**Chl1 (Neural cell adhesion molecule L1-like protein), Rattus norvegicus**

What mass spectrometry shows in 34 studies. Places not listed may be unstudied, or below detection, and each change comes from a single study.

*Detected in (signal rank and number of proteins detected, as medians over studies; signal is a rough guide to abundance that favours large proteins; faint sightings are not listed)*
  cerebrospinal fluid: #84 of 730 (2 studies, 56 to 110)
  nucleus accumbens: #970 of 5900 (2 studies, 280 to 1700)
  neurointermediate lobe of pituitary: #1200 of 7400 (2 studies, 1100 to 1400)
  cortical neurons: #930 of 3300 (2 studies, 910 to 960)
  medial amygdala: #1100 of 4500 (1 study)
  frontal cortex: #1300 of 5800 (2 studies, 1100 to 1500)
  hippocampus: #1300 of 4400 (9 studies, middle half 1100 to 1700)
  cerebral cortex: #1300 of 3900 (1 study)
  neocortex: #1300 of 3300 (1 study)
  visual cortex: #1200 of 1900 (1 study)
  submandibular gland: #1800 of 4700 (1 study)
  brain: #1600 of 3600 (4 studies, 1300 to 2000)
  spinal cord: #2300 of 6700 (2 studies, 1200 to 3300)
  trigeminal ganglion: #1900 of 4800 (1 study)
  cerebellum molecular layer: #2000 of 5100 (1 study)
  cerebellar white matter: #2400 of 4900 (1 study)
  heart: #3700 of 6700 (1 study)
  medial prefrontal cortex: #3000 of 4500 (1 study)

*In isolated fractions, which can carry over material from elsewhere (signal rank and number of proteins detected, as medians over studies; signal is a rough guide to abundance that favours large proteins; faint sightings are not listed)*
  cortical neurons, cell surface: #58 of 830 (1 study)
  frontal cortex, synaptosomes: #900 of 6700 (1 study)
  hippocampus, synaptoneurosomes: #800 of 3800 (1 study)

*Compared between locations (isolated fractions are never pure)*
  synaptic vesicle fraction vs synaptosome fraction — Rattus norvegicus brain — 2.3-fold higher (n=3)